Drosophila melanogaster Proline dehydrogenase 1, mitochondrial (slgA)

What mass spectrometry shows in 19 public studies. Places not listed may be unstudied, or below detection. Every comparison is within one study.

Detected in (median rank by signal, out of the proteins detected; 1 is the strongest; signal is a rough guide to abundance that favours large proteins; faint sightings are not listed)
  head — #110 of 4600 (4 studies, 39 to 250)
  flight muscle — #220 of 2200 (1 study)
  whole body — #290 of 3100 (3 studies, 250 to 440)
  prepupa — #490 of 6900 (1 study)
  testis — #640 of 5700 (1 study)
  S2R+ cells — #850 of 4200 (1 study)
  larva — #960 of 5100 (2 studies, 280 to 1600)
  male accessory gland — #610 of 1500 (1 study)
  midgut — #890 of 1900 (2 studies, 500 to 1300)

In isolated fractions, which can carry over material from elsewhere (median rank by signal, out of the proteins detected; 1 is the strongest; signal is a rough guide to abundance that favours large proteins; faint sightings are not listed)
  brain, mitochondria — #86 of 2000 (1 study)
  S2 cells, lipid droplets — #590 of 4100 (1 study)
  L2-4 cells, membranes — #800 of 3900 (1 study)
  L2-4 cells, final pellet — #970 of 3300 (1 study)

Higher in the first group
  dissected guts of adult female Drosophila melanogaster; P. entomophila infection (16 h) vs uninfected: 1.6x (n=5)

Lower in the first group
  indirect flight muscles of adult Drosophila melanogaster; salm knockdown vs wild type: 1.5x (n=2)

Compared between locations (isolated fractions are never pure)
  Drosophila melanogaster; jump muscle vs flight muscle: 2x lower (n=2)